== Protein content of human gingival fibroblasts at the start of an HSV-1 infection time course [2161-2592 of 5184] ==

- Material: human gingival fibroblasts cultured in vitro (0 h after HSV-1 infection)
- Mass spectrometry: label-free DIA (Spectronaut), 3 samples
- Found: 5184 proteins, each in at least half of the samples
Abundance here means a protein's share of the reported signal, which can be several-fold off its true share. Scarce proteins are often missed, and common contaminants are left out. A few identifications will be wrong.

2161. B4DHG4 (Exocyst complex component 5); 68 ppm
2162. CCBE1 (Collagen and calcium-binding EGF domain-containing protein 1); 68 ppm
2163. ADO (2-aminoethanethiol dioxygenase); 68 ppm
2164. VAMP3 (Vesicle-associated membrane protein 3); 68 ppm
2165. PITPNA (Phosphatidylinositol transfer protein alpha isoform); 68 ppm
2166. B3KMV8 (cDNA FLJ12766 fis, clone NT2RP2001520, highly similar to Calcium-binding mitochondrial carrier protein Aralar1); 68 ppm
2167. ZFPL1 (Zinc finger protein-like 1); 67 ppm
2168. A0A2I6U1K5 (Electron transfer flavoprotein-ubiquinone oxidoreductase); 67 ppm
2169. WDR18 (WD repeat-containing protein 18); 67 ppm
2170. MRTO4 (mRNA turnover protein 4 homolog); 67 ppm
2171. PTK2 (Focal adhesion kinase 1); 67 ppm
2172. DDX42 (ATP-dependent RNA helicase DDX42); 67 ppm
2173. A8K4K1 (Exo-alpha-sialidase); 67 ppm
2174. FXR2 (FMR1 autosomal homolog 2); 67 ppm
2175. MAPK9 (Stress-activated protein kinase JNK); 67 ppm
2176. SLTM (SAFB-like transcription modulator); 67 ppm
2177. MRPS27 (Small ribosomal subunit protein mS27); 67 ppm
2178. SLC25A20 (Mitochondrial carnitine/acylcarnitine carrier protein); 67 ppm
2179. B2RCM5 (EGF-containing fibulin-like extracellular matrix protein 2); 67 ppm
2180. ACTL6A (Actin-like protein 6A); 67 ppm
2181. WIPF1 (WAS/WASL-interacting protein family member 1); 67 ppm
2182. PRPF6 (Pre-mRNA-processing factor 6); 67 ppm
2183. CCS (Superoxide dismutase copper chaperone); 67 ppm
2184. RAD50 (DNA repair protein RAD50); 67 ppm
2185. DDRGK1 (DDRGK domain-containing protein 1); 67 ppm
2186. KPNA2 (Importin subunit alpha); 67 ppm
2187. CUL3 (Cullin-3); 67 ppm
2188. BICD2 (Protein bicaudal D homolog 2); 67 ppm
2189. STAM2 (Signal transducing adapter molecule 2); 67 ppm
2190. FAM120A (Constitutive coactivator of PPAR-gamma-like protein 1); 67 ppm
2191. MRPS23 (Small ribosomal subunit protein mS23); 67 ppm
2192. TOR1B (Torsin-1B); 67 ppm
2193. GTF2F1 (General transcription factor IIF subunit 1); 67 ppm
2194. ADAM9 (Disintegrin and metalloproteinase domain-containing protein 9); 67 ppm
2195. SMTN (Smoothelin); 67 ppm
2196. A0A994J4D9 (Exosome complex component RRP41); 67 ppm
2197. B2R6U8 (Cleavage and polyadenylation specificity factor subunit 5); 66 ppm
2198. MRPL27 (Large ribosomal subunit protein bL27m); 66 ppm
2199. RPIA (Ribose-5-phosphate isomerase); 66 ppm
2200. NFU1 (NFU1 iron-sulfur cluster scaffold homolog, mitochondrial); 66 ppm
2201. B4DT15 (Zinc phosphodiesterase ELAC protein 2); 66 ppm
2202. PPME1 (Protein phosphatase methylesterase 1); 66 ppm
2203. ACIN1 (Apoptotic chromatin condensation inducer in the nucleus); 66 ppm
2204. PDDC1 (Glutamine amidotransferase-like class 1 domain-containing protein 1); 66 ppm
2205. DHX30 (RNA helicase); 66 ppm
2206. EXOSC3 (Exosome complex component RRP40); 66 ppm
2207. B4DHI5 (cDNA FLJ51844, highly similar to Serine incorporator 3); 66 ppm
2208. ZNF638 (Zinc finger protein 638); 66 ppm
2209. PBDC1 (Protein PBDC1); 66 ppm
2210. LRSAM1 (Leucine rich repeat and sterile alpha motif containing 1); 66 ppm
2211. ATXN3 (Ubiquitinyl hydrolase 1); 66 ppm
2212. THOP1 (Thimet oligopeptidase); 66 ppm
2213. NMI (N-myc-interactor); 66 ppm
2214. SSR3 (Translocon-associated protein subunit gamma); 66 ppm
2215. MRPS5 (Small ribosomal subunit protein uS5m); 66 ppm
2216. ISOC1 (Isochorismatase domain-containing protein 1); 65 ppm
2217. MRPS18A (Large ribosomal subunit protein mL66); 65 ppm
2218. ARIH1 (E3 ubiquitin-protein ligase ARIH1); 65 ppm
2219. PCNP (PEST proteolytic signal-containing nuclear protein); 65 ppm
2220. IFIT3 (Interferon-induced protein with tetratricopeptide repeats 3); 65 ppm
2221. CD248 (Endosialin); 65 ppm
2222. UBE4B (Ubiquitin conjugation factor E4 B); 65 ppm
2223. PTGFRN (Prostaglandin F2 receptor negative regulator); 65 ppm
2224. GOSR2 (Golgi SNAP receptor complex member 2); 65 ppm
2225. CLASP1 (CLIP-associating protein 1); 65 ppm
2226. B7Z4Q0 (ADP-ribosylation factor GTPase-activating protein 3); 65 ppm
2227. B4DF30 (cDNA FLJ60065, highly similar to Solute carrier family 12 member 4); 65 ppm
2228. HACD3 (Very-long-chain (3R)-3-hydroxyacyl-CoA dehydratase 3); 65 ppm
2229. PTGR2 (Prostaglandin reductase 2); 65 ppm
2230. COL3A1 (Collagen alpha-1(III) chain); 65 ppm
2231. SIGMAR1 (Sigma non-opioid intracellular receptor 1); 65 ppm
2232. TIMM44 (Mitochondrial import inner membrane translocase subunit TIM44); 65 ppm
2233. CXCL12 (Stromal cell-derived factor 1); 65 ppm
2234. NT5DC2 (5'-nucleotidase domain-containing protein 2); 65 ppm
2235. RABAC1 (PRA1 family protein); 65 ppm
2236. GNPNAT1 (Glucosamine 6-phosphate N-acetyltransferase); 65 ppm
2237. TRMT112 (Multifunctional methyltransferase subunit TRM112-like protein); 65 ppm
2238. BRI3 (Membrane protein BRI3); 65 ppm
2239. B4DDH8 (Leukocyte receptor cluster member 4); 65 ppm
2240. OSBPL3 (Oxysterol-binding protein-related protein 3); 65 ppm
2241. PPT1 (Palmitoyl-protein thioesterase 1); 64 ppm
2242. B7Z539 (cDNA FLJ56954, highly similar to Inter-alpha-trypsin inhibitor heavy chain H1); 64 ppm
2243. DOCK7 (Dedicator of cytokinesis protein 7); 64 ppm
2244. U2SURP (U2 snRNP-associated SURP motif-containing protein); 64 ppm
2245. PYCR3 (Pyrroline-5-carboxylate reductase); 64 ppm
2246. A0A223PQH6 (Host cell factor 1); 64 ppm
2247. PPP1R14B (Protein phosphatase 1 regulatory subunit 14B); 64 ppm
2248. COMMD8 (COMM domain-containing protein 8); 64 ppm
2249. MFSD10 (Major facilitator superfamily domain-containing protein 10); 64 ppm
2250. KDSR (3-ketodihydrosphingosine reductase); 64 ppm
2251. CTTNBP2NL (CTTNBP2 N-terminal-like protein); 64 ppm
2252. C12orf57 (Protein C10); 64 ppm
2253. PLD3 (5'-3' exonuclease PLD3); 64 ppm
2254. A0A384NYP3 (Epididymis secretory sperm binding protein); 64 ppm
2255. STRN3 (Striatin-3); 64 ppm
2256. BABAM2 (BRISC and BRCA1-A complex member 2); 64 ppm
2257. MGAT1 (Alpha-1,3-mannosyl-glycoprotein 2-beta-N-acetylglucosaminyltransferase); 64 ppm
2258. B4DW81 (cDNA FLJ58863, highly similar to Protein NipSnap3A); 64 ppm
2259. SEL1L (Protein sel-1 homolog 1); 64 ppm
2260. AK4 (Adenylate kinase 4, mitochondrial); 64 ppm
2261. WDR44 (WD repeat-containing protein 44); 64 ppm
2262. DENND10P1 (Putative DENN domain-containing protein 10 B); 64 ppm
2263. ABCC1 (Multidrug resistance-associated protein 1); 64 ppm
2264. B3KPL1 (SH3 and PX domain-containing protein 2A); 64 ppm
2265. VPS45 (Vacuolar protein sorting-associated protein 45); 64 ppm
2266. SGCE (Epsilon-sarcoglycan); 63 ppm
2267. B2R8K8 (NEK6-subfamily protein kinase); 63 ppm
2268. PPP4C (Serine/threonine-protein phosphatase); 63 ppm
2269. PKN1 (Serine/threonine-protein kinase N1); 63 ppm
2270. WASH3P (Putative WAS protein family homolog 3); 63 ppm
2271. HTRA2 (Serine protease HTRA2, mitochondrial); 63 ppm
2272. A8K548 (Proline-, glutamic acid- and leucine-rich protein 1); 63 ppm
2273. LYST (Lysosomal-trafficking regulator); 63 ppm
2274. STEAP3 (Metalloreductase STEAP3); 63 ppm
2275. SART3 (Spliceosome associated factor 3, U4/U6 recycling protein); 63 ppm
2276. NDUFA5 (NADH dehydrogenase [ubiquinone] 1 alpha subcomplex subunit 5); 63 ppm
2277. FECH (Ferrochelatase, mitochondrial); 63 ppm
2278. PXN (Paxillin); 63 ppm
2279. RRP1 (Ribosomal RNA processing protein 1 homolog A); 63 ppm
2280. B7Z787 (cDNA FLJ54765); 63 ppm
2281. SMU1 (WD40 repeat-containing protein SMU1); 63 ppm
2282. APIP (Methylthioribulose-1-phosphate dehydratase); 63 ppm
2283. NTMT1 (N-terminal Xaa-Pro-Lys N-methyltransferase 1); 63 ppm
2284. ARFGEF2 (ADP ribosylation factor guanine nucleotide exchange factor 2); 63 ppm
2285. SEC23B (Protein transport protein SEC23); 63 ppm
2286. OGT (UDP-N-acetylglucosamine--peptide N-acetylglucosaminyltransferase 110 kDa subunit); 63 ppm
2287. FAM98B (Protein FAM98B); 63 ppm
2288. B4DH29 (DNA-directed RNA polymerase subunit beta); 63 ppm
2289. DNMBP (Dynamin-binding protein); 63 ppm
2290. SCAF4 (SR-related and CTD-associated factor 4); 63 ppm
2291. GOLGA3 (Golgin A3); 63 ppm
2292. PUDP (Pseudouridine-5'-phosphatase); 63 ppm
2293. DKFZp762A2415 (Uncharacterized protein DKFZp762A2415); 63 ppm
2294. TBCC (Tubulin-specific chaperone C); 63 ppm
2295. B3KMS0 (Condensin complex subunit 1); 63 ppm
2296. NRAS (GTPase NRas); 63 ppm
2297. PRKRA (Interferon-inducible double-stranded RNA-dependent protein kinase activator A); 63 ppm
2298. SDF4 (45 kDa calcium-binding protein); 63 ppm
2299. A8K3Y8 (Protein MEMO1); 62 ppm
2300. EIF4G3 (Eukaryotic translation initiation factor 4 gamma 3); 62 ppm
2301. NCK1 (NCK adaptor protein 1 isoform 3); 62 ppm
2302. IKBKG (NF-kappa-B essential modulator); 62 ppm
2303. PTGES2 (Prostaglandin E synthase 2); 62 ppm
2304. FLJ10842 (Acylglycerol kinase, mitochondrial); 62 ppm
2305. MVK (Mevalonate kinase); 62 ppm
2306. B4DMA7 (cDNA FLJ58514, highly similar to Cadherin-11); 62 ppm
2307. SNRPD1 (Small nuclear ribonucleoprotein Sm D1); 62 ppm
2308. GBP2 (Guanylate-binding protein 2); 62 ppm
2309. RBFOX2 (RNA binding protein fox-1 homolog 2); 62 ppm
2310. LARP7 (La-related protein 7); 62 ppm
2311. PCDH18 (Protocadherin-18); 62 ppm
2312. COG3 (Conserved oligomeric Golgi complex subunit 3); 62 ppm
2313. TIMM13 (Mitochondrial import inner membrane translocase subunit Tim13); 62 ppm
2314. CPSF7 (Cleavage and polyadenylation specificity factor subunit 7); 62 ppm
2315. NDUFS4 (NADH dehydrogenase [ubiquinone] iron-sulfur protein 4, mitochondrial); 62 ppm
2316. EIF2B1 (Translation initiation factor eIF2B subunit alpha); 62 ppm
2317. MON2 (Protein MON2 homolog); 62 ppm
2318. SKIC8 (Superkiller complex protein 8); 62 ppm
2319. SETD7 (Histone-lysine N-methyltransferase SETD7); 62 ppm
2320. GPAA1 (GPI-anchor transamidase component GPAA1); 62 ppm
2321. MRPL58 (Large ribosomal subunit protein mL62); 62 ppm
2322. B3KNF2 (Stanniocalcin-2); 62 ppm
2323. GK (Glycerol kinase); 62 ppm
2324. PLXNA1 (Plexin-A1); 62 ppm
2325. FAM126A (Family with sequence similarity 126 member A isoform 3); 62 ppm
2326. PIP4K2A (Phosphatidylinositol 5-phosphate 4-kinase type-2 alpha); 62 ppm
2327. TIMM10 (Mitochondrial import inner membrane translocase subunit Tim10); 62 ppm
2328. SMAD4 (Mothers against decapentaplegic homolog); 62 ppm
2329. B3KT69 (VPS35 endosomal protein-sorting factor-like); 62 ppm
2330. DFFA (DNA fragmentation factor subunit alpha); 62 ppm
2331. MKLN1 (Muskelin 1); 62 ppm
2332. MYBBP1A (Myb-binding protein 1A); 62 ppm
2333. KPNA1 (Importin subunit alpha-5); 62 ppm
2334. Q59E90 (Alpha-mannosidase); 62 ppm
2335. CMC1 (COX assembly mitochondrial protein homolog); 62 ppm
2336. SLC30A1 (Proton-coupled zinc antiporter SLC30A1); 61 ppm
2337. CPNE7 (Copine-7); 61 ppm
2338. B4DKV2 (ATP-dependent RNA helicase); 61 ppm
2339. METAP2 (Methionine aminopeptidase 2); 61 ppm
2340. EXOSC2 (Ribosomal RNA-processing protein 4); 61 ppm
2341. PRKG1 (cGMP-dependent protein kinase 1); 61 ppm
2342. TBC1D13 (TBC1 domain family member 13); 61 ppm
2343. LARS2 (Leucine--tRNA ligase, mitochondrial); 61 ppm
2344. PPP6C (Serine/threonine-protein phosphatase 6 catalytic subunit); 61 ppm
2345. LTBP2 (Latent-transforming growth factor beta-binding protein 2); 61 ppm
2346. HSPA13 (Heat shock 70 kDa protein 13); 61 ppm
2347. TRIM38 (E3 ubiquitin-protein ligase TRIM38); 61 ppm
2348. CHST14 (Carbohydrate sulfotransferase 14); 61 ppm
2349. TBC1D5 (TBC1 domain family member 5); 61 ppm
2350. MYLK (Myosin light chain kinase, smooth muscle); 61 ppm
2351. B2R5W6 (Microtubule-associated protein RP/EB family member 3); 61 ppm
2352. A8K6M4 (Vesicle transport through interaction with t-SNAREs homolog 1B); 61 ppm
2353. PYCARD (Apoptosis-associated speck-like protein containing a CARD); 61 ppm
2354. NUP37 (Nucleoporin Nup37); 61 ppm
2355. BXDC2 (Ribosome biogenesis protein BRX1 homolog); 61 ppm
2356. PALS2 (Protein PALS2); 61 ppm
2357. PDGFRA (Platelet-derived growth factor receptor alpha); 61 ppm
2358. SAP18 (Histone deacetylase complex subunit SAP18); 61 ppm
2359. B2R6J3 (Corrinoid adenosyltransferase MMAB); 61 ppm
2360. PES1 (Pescadillo homolog); 61 ppm
2361. ADA (Adenosine deaminase); 61 ppm
2362. KLC2 (Kinesin light chain 2); 61 ppm
2363. UBXN6 (UBX domain-containing protein 6); 61 ppm
2364. B2R769 (Aminopeptidase); 61 ppm
2365. TK2 (Thymidine kinase 2, mitochondrial); 60 ppm
2366. GPN1 (GPN-loop GTPase 1); 60 ppm
2367. VIPAS39 (Spermatogenesis-defective protein 39 homolog); 60 ppm
2368. B2RDZ9 (Exosome component 7); 60 ppm
2369. B2RCQ6 (Betaine--homocysteine S-methyltransferase 1); 60 ppm
2370. RMDN3 (Regulator of microtubule dynamics protein 3); 60 ppm
2371. UBA7 (Ubiquitin-like modifier-activating enzyme 7); 60 ppm
2372. A8K646 (Osteoclast-stimulating factor 1); 60 ppm
2373. RNF114 (E3 ubiquitin-protein ligase RNF114); 60 ppm
2374. PPIG (peptidylprolyl isomerase); 60 ppm
2375. PNKP (Polynucleotide kinase 3'-phosphatase); 60 ppm
2376. ALG2 (Alpha-1,3/1,6-mannosyltransferase ALG2); 60 ppm
2377. MRPL21 (Large ribosomal subunit protein bL21m); 60 ppm
2378. UBE2H (Ubiquitin-conjugating enzyme E2 H); 60 ppm
2379. B4DMJ8 (cDNA FLJ52116, highly similar to Rho-related GTP-binding protein RhoB); 60 ppm
2380. PTBP3 (Polypyrimidine tract-binding protein 3); 60 ppm
2381. B4DL02 (SHC-transforming protein 1); 60 ppm
2382. SYNGR2 (Synaptogyrin-2); 60 ppm
2383. SPG21 (Maspardin); 60 ppm
2384. SEC16A (Protein transport protein sec16); 60 ppm
2385. SUMF2 (Inactive C-alpha-formylglycine-generating enzyme 2); 60 ppm
2386. ATXN2 (Ataxin 2); 60 ppm
2387. A8K8N3 (cDNA FLJ78740, highly similar to Homo sapiens sperm associated antigen 5 (SPAG5), mRNA); 60 ppm
2388. GGCT (Gamma-glutamylcyclotransferase); 60 ppm
2389. MRPL17 (Large ribosomal subunit protein bL17m); 60 ppm
2390. STIM1 (Stromal interaction molecule 1); 60 ppm
2391. MYL1 (Myosin light chain 1/3, skeletal muscle isoform); 60 ppm
2392. DNAJB6 (DnaJ heat shock protein family (Hsp40) member B6); 60 ppm
2393. RARS2 (Arginine--tRNA ligase); 60 ppm
2394. CDK1 (Cyclin dependent kinase 1); 60 ppm
2395. RAB8A (Ras-related protein Rab-8A); 59 ppm
2396. B4E205 (cDNA FLJ61651, highly similar to Protein transport protein Sec24A); 59 ppm
2397. SLC49A4 (Solute carrier family 49 member 4); 59 ppm
2398. ATXN10 (Ataxin-10); 59 ppm
2399. DNAAF10 (Dynein axonemal assembly factor 10); 59 ppm
2400. CMC2 (COX assembly mitochondrial protein 2 homolog); 59 ppm
2401. BICC1 (Protein bicaudal C homolog 1); 59 ppm
2402. GALE (UDP-glucose 4-epimerase); 59 ppm
2403. ATP6AP2 (Renin receptor); 59 ppm
2404. KRR1 (KRR1 small subunit processome component homolog); 59 ppm
2405. PGGT1B (Geranylgeranyl transferase type-1 subunit beta); 59 ppm
2406. GAR1 (H/ACA ribonucleoprotein complex subunit 1); 59 ppm
2407. FITM2 (Acyl-coenzyme A diphosphatase FITM2); 59 ppm
2408. CTBP2 (C-terminal-binding protein 2); 59 ppm
2409. E5KSX8 (Transcription factor A, mitochondrial); 59 ppm
2410. WASHC3 (WASH complex subunit 3); 59 ppm
2411. GBP1 (Guanylate-binding protein 1); 59 ppm
2412. B2RC50 (Exosome complex component RRP46); 59 ppm
2413. TEX10 (Testis-expressed protein 10); 59 ppm
2414. B2RDQ3 (Transformer-2 protein homolog beta); 59 ppm
2415. PIEZO1 (Piezo-type mechanosensitive ion channel component 1); 59 ppm
2416. NFATC4 (Nuclear factor of activated T-cells, cytoplasmic 4); 59 ppm
2417. MTREX (Exosome RNA helicase MTR4); 59 ppm
2418. CSNK2A1 (Casein kinase II subunit alpha); 59 ppm
2419. MRPL11 (Large ribosomal subunit protein uL11m); 59 ppm
2420. IFIT2 (Interferon-induced protein with tetratricopeptide repeats 2); 59 ppm
2421. RAB3D (Ras-related protein Rab-3D); 59 ppm
2422. HECTD1 (E3 ubiquitin-protein ligase); 59 ppm
2423. A8K333 (cDNA FLJ75639, highly similar to Homo sapiens stromal membrane-associated protein 1, mRNA); 59 ppm
2424. Q53FE5 (DUF1681 domain-containing protein); 59 ppm
2425. SLC27A4 (Long-chain fatty acid transport protein 4); 59 ppm
2426. EIF1 (Eukaryotic translation initiation factor 1); 59 ppm
2427. HSPA4L (Heat shock 70 kDa protein 4L); 59 ppm
2428. POFUT1 (GDP-fucose protein O-fucosyltransferase 1); 59 ppm
2429. B7Z592 (Zinc finger CCCH domain-containing protein 15); 58 ppm
2430. Q8NEX1 (E3 ubiquitin-protein ligase ZNRF2); 58 ppm
2431. MPRIP (Myosin phosphatase Rho-interacting protein); 58 ppm
2432. ARMCX1 (Armadillo repeat-containing X-linked protein 1); 58 ppm
2433. CAPS (Calcyphosin); 58 ppm
2434. B2R7N6 (Amino acid transporter); 58 ppm
2435. SLC33A1 (Solute carrier family 33 member 1); 58 ppm
2436. ALG11 (GDP-Man:Man(3)GlcNAc(2)-PP-Dol alpha-1,2-mannosyltransferase); 58 ppm
2437. TSEN34 (tRNA-splicing endonuclease subunit Sen34); 58 ppm
2438. MAGED2 (MAGE family member D2); 58 ppm
2439. CDK11B (cyclin-dependent kinase); 58 ppm
2440. TUBGCP2 (Gamma-tubulin complex component); 58 ppm
2441. UBL4A (Ubiquitin-like protein 4A); 58 ppm
2442. KIF23 (Kinesin-like protein); 58 ppm
2443. MTR (Methionine synthase); 58 ppm
2444. B4E1J2 (cDNA FLJ54229); 58 ppm
2445. C8orf82 (UPF0598 protein C8orf82); 58 ppm
2446. EML2 (Echinoderm microtubule-associated protein-like 2); 58 ppm
2447. BCL2L13 (Bcl-2-like protein 13); 58 ppm
2448. NSUN2 (RNA cytosine C(5)-methyltransferase NSUN2); 58 ppm
2449. GAK (Cyclin-G-associated kinase); 58 ppm
2450. DARS2 (Aspartyl-tRNA synthetase 2, mitochondrial); 58 ppm
2451. A8K6K7 (Glycogen [starch] synthase); 58 ppm
2452. DNAJC19 (Mitochondrial import inner membrane translocase subunit TIM14); 58 ppm
2453. OVCA2 (Esterase OVCA2); 58 ppm
2454. MTAP-ANRIL (S-methyl-5'-thioadenosine phosphorylase); 58 ppm
2455. A8K7M3 (Septin); 58 ppm
2456. BABAM1 (BRISC and BRCA1-A complex member 1); 58 ppm
2457. BRK1 (Protein BRICK1); 58 ppm
2458. NUP133 (Nuclear pore complex protein Nup133); 58 ppm
2459. A8K3I0 (Cartilage oligomeric matrix protein); 58 ppm
2460. TMED1 (Transmembrane emp24 domain-containing protein 1); 58 ppm
2461. MIPEP (Mitochondrial intermediate peptidase); 58 ppm
2462. AGFG1 (Arf-GAP domain and FG repeat-containing protein 1); 58 ppm
2463. GCLM (Glutamate--cysteine ligase regulatory subunit); 58 ppm
2464. SCRIB (Protein scribble homolog); 58 ppm
2465. CHD4 (DNA helicase); 58 ppm
2466. PDPR (Pyruvate dehydrogenase phosphatase regulatory subunit, mitochondrial); 58 ppm
2467. FARP1 (FERM, ARHGEF and pleckstrin domain-containing protein 1); 58 ppm
2468. A0A140VJI4 (Dolichol-phosphate mannosyltransferase subunit 3); 58 ppm
2469. PMM1 (Phosphomannomutase 1); 57 ppm
2470. NDUFC2 (NADH dehydrogenase [ubiquinone] 1 subunit C2); 57 ppm
2471. PELO (Protein pelota homolog); 57 ppm
2472. IGBP1 (Immunoglobulin-binding protein 1); 57 ppm
2473. TRIP11 (Thyroid receptor-interacting protein 11); 57 ppm
2474. DHRS1 (Dehydrogenase/reductase SDR family member 1); 57 ppm
2475. STK4 (Serine/threonine-protein kinase 4); 57 ppm
2476. A8K5Y7 (Exportin-5); 57 ppm
2477. CRIP2 (Cysteine-rich protein 2); 57 ppm
2478. IQSEC1 (IQ motif and Sec7 domain ArfGEF 1); 57 ppm
2479. SRP14 (Signal recognition particle 14 kDa protein); 57 ppm
2480. A8K1J3 (UV excision repair protein RAD23); 57 ppm
2481. B3KRW4 (Rab GTPase-binding effector protein 2); 57 ppm
2482. MFN1 (Mitofusin-1); 57 ppm
2483. KIFBP (KIF-binding protein); 57 ppm
2484. STAT5A (Signal transducer and activator of transcription); 57 ppm
2485. TRIP12 (E3 ubiquitin-protein ligase); 57 ppm
2486. RBBP7 (Histone-binding protein RBBP7); 57 ppm
2487. UBA5 (Ubiquitin-like modifier-activating enzyme 5); 57 ppm
2488. WUGSC:H_RG054D04.1 (Large ribosomal subunit protein uL30); 57 ppm, seen in 2 of 3
2489. PRSS1 (trypsin); 57 ppm
2490. SEPHS1 (Selenide, water dikinase 1); 57 ppm
2491. TMEM11 (Transmembrane protein 11, mitochondrial); 57 ppm
2492. GALNT5 (Polypeptide N-acetylgalactosaminyltransferase 5); 57 ppm
2493. GOLGA4 (Golgin A4); 57 ppm
2494. GLT8D2 (Glycosyltransferase 8 domain-containing protein 2); 57 ppm
2495. ANO6 (Anoctamin); 57 ppm
2496. DTX3L (E3 ubiquitin-protein ligase DTX3L); 57 ppm
2497. SNRPE (Small nuclear ribonucleoprotein E); 57 ppm
2498. TRIM56 (E3 ubiquitin-protein ligase TRIM56); 57 ppm
2499. TAP2 (Antigen peptide transporter 2); 57 ppm
2500. STK38 (Serine/threonine-protein kinase 38); 57 ppm
2501. B2R5N4 (cDNA, FLJ92544, highly similar to Homo sapiens lectin, mannose-binding 2-like (LMAN2L), mRNA); 57 ppm
2502. DNAJC11 (DnaJ homolog subfamily C member 11); 57 ppm
2503. CHMP6 (Charged multivesicular body protein 6); 57 ppm
2504. MRPL53 (Large ribosomal subunit protein mL53); 57 ppm
2505. ZC3HAV1L (Zinc finger CCCH-type antiviral protein 1-like); 57 ppm
2506. LSM6 (U6 snRNA-associated Sm-like protein LSm6); 56 ppm
2507. CELF1 (CUG triplet repeat, RNA binding protein 1, isoform CRA_c); 56 ppm
2508. CIT (Citron rho-interacting serine/threonine kinase); 56 ppm
2509. RPS4Y1 (RPS4Y1 protein); 56 ppm
2510. RBBP9 (Serine hydrolase RBBP9); 56 ppm
2511. INPPL1 (Phosphatidylinositol 3,4,5-trisphosphate 5-phosphatase 2); 56 ppm
2512. MYO5A (Unconventional myosin-Va); 56 ppm
2513. STK25 (Serine/threonine-protein kinase 25); 56 ppm
2514. DKC1 (H/ACA ribonucleoprotein complex subunit DKC1); 56 ppm
2515. NIT1 (Deaminated glutathione amidase); 56 ppm
2516. DPY19L1 (Dpy-19 like C-mannosyltransferase 1); 56 ppm
2517. LARP4 (La-related protein 4); 56 ppm
2518. GSDMD (Gasdermin D); 56 ppm
2519. ALDH1B1 (Aldehyde dehydrogenase X, mitochondrial); 56 ppm
2520. TRMT10C (tRNA methyltransferase 10 homolog C); 56 ppm
2521. PTCD3 (Small ribosomal subunit protein mS39); 56 ppm
2522. GOLGB1 (Golgin B1); 56 ppm
2523. B3KY60 (Cell division cycle 5-like protein); 56 ppm
2524. FRYL (FRY like transcription coactivator); 56 ppm
2525. B2R5J1 (cDNA, FLJ92494, highly similar to Homo sapiens GABA(A) receptor-associated protein (GABARAP), mRNA); 56 ppm
2526. SERPING1 (Serpin family G member 1); 56 ppm
2527. DR1 (Protein Dr1); 56 ppm
2528. NUP88 (Nucleoporin 88); 56 ppm
2529. ADAM17 (Disintegrin and metalloproteinase domain-containing protein 17); 56 ppm
2530. RAF1 (Non-specific serine/threonine protein kinase); 56 ppm
2531. AMY1A (Alpha-amylase); 56 ppm
2532. ZBTB8OS (Protein archease); 56 ppm
2533. MAP4K4 (non-specific serine/threonine protein kinase); 55 ppm
2534. NUP54 (54 kDa nucleoporin); 55 ppm
2535. PEX11B (Peroxisomal membrane protein 11B); 55 ppm
2536. PLCG1 (1-phosphatidylinositol 4,5-bisphosphate phosphodiesterase gamma-1); 55 ppm
2537. HEATR1 (HEAT repeat-containing protein 1); 55 ppm
2538. NEMF (Ribosome quality control complex subunit NEMF); 55 ppm
2539. LYSMD2 (LysM and putative peptidoglycan-binding domain-containing protein 2); 55 ppm
2540. MAP7D1 (Arginine/proline rich coiled-coil 1, isoform CRA_b); 55 ppm
2541. L3HYPDH (Trans-3-hydroxy-L-proline dehydratase); 55 ppm
2542. B3KPR2 (cDNA FLJ32087 fis, clone OCBBF2000467, highly similar to Leucine-rich repeat transmembrane protein FLRT2); 55 ppm
2543. TRAPPC5 (Trafficking protein particle complex subunit 5); 55 ppm
2544. PROS1 (Vitamin K-dependent protein S); 55 ppm
2545. COMMD6 (COMM domain-containing protein 6); 55 ppm
2546. RAE1 (mRNA export factor RAE1); 55 ppm
2547. A0A2R8YDQ0 (Vacuolar protein sorting-associated protein 33B); 55 ppm
2548. MRPS11 (Small ribosomal subunit protein uS11m); 55 ppm
2549. CRABP2 (Cellular retinoic acid-binding protein 2); 55 ppm
2550. APPL1 (DCC-interacting protein 13-alpha); 55 ppm
2551. CLASP2 (Cytoplasmic linker associated protein 2); 55 ppm
2552. A8K6D2 (18S rRNA (pseudouridine(1248)-N1)-methyltransferase); 55 ppm
2553. NUP107 (Nuclear pore complex protein Nup107); 55 ppm
2554. PRNP (Major prion protein); 55 ppm
2555. MRPS34 (Mitochondrial ribosomal protein S34); 55 ppm
2556. HIP1 (Huntingtin-interacting protein 1); 55 ppm
2557. THOC2 (THO complex subunit 2); 55 ppm
2558. CDKN2A (Cyclin dependent kinase inhibitor 2A); 55 ppm
2559. SF3A2 (Splicing factor 3A subunit 2); 54 ppm
2560. ANXA3 (Annexin A3); 54 ppm
2561. MAP7D3 (MAP7 domain containing 3); 54 ppm
2562. CYBC1 (Essential for reactive oxygen species protein); 54 ppm
2563. YIF1B (Protein YIF1B); 54 ppm
2564. TRIM22 (RING-type E3 ubiquitin transferase); 54 ppm
2565. GPD1L (Glycerol-3-phosphate dehydrogenase 1-like protein); 54 ppm
2566. PLEKHB2 (Pleckstrin homology domain containing B2); 54 ppm
2567. DDX18 (RNA helicase); 54 ppm
2568. PKN2 (Serine/threonine-protein kinase N2); 54 ppm
2569. PPP3R1 (Protein phosphatase 3 regulatory subunit B, alpha); 54 ppm
2570. EBNA1BP2 (EBNA1 binding protein 2); 54 ppm
2571. TRIM32 (E3 ubiquitin-protein ligase TRIM32); 54 ppm
2572. MRPL10 (Large ribosomal subunit protein uL10m); 54 ppm
2573. MKI67 (Proliferation marker protein Ki-67); 54 ppm
2574. CTPS2 (CTP synthase 2); 54 ppm
2575. A8K4K4 (Non-specific serine/threonine protein kinase); 54 ppm
2576. TARS3 (Threonine--tRNA ligase 2, cytoplasmic); 54 ppm
2577. RIDA (2-iminobutanoate/2-iminopropanoate deaminase); 54 ppm
2578. PPIL1 (Peptidyl-prolyl cis-trans isomerase-like 1); 54 ppm
2579. DDX3Y (ATP-dependent RNA helicase DDX3Y); 54 ppm
2580. EPN1 (Epsin-1); 54 ppm
2581. B2RDB1 (GRIP and coiled-coil domain-containing protein 1); 54 ppm
2582. PSMG2 (Proteasome assembly chaperone 2); 54 ppm
2583. EFR3A (Protein EFR3 homolog A); 54 ppm
2584. IFT27 (Intraflagellar transport protein 27 homolog); 54 ppm
2585. ASCC3 (Activating signal cointegrator 1 complex subunit 3); 53 ppm
2586. PPP1CC (Serine/threonine-protein phosphatase); 53 ppm
2587. LIPA (Lipase A, lysosomal acid type); 53 ppm
2588. CKB (Creatine kinase); 53 ppm
2589. ACY1 (N-acyl-aliphatic-L-amino acid amidohydrolase); 53 ppm
2590. DNAAF5 (Dynein axonemal assembly factor 5); 53 ppm
2591. AFG2A (ATPase family gene 2 protein homolog A); 53 ppm
2592. MST1 (Hepatocyte growth factor-like protein); 53 ppm